Neurospora crassa NCU08030 (DNA-directed RNA polymerases I, II, and III subunit RPABC3)

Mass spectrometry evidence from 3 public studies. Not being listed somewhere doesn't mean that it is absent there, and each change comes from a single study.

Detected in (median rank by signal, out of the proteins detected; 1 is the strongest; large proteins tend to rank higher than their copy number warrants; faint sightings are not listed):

- conidia — rank 860 of 3600 (1 study)
- cultured cells — rank 1300 of 3200 (2 studies, 920 to 1700)
- mycelium — rank 1500 of 3600 (1 study)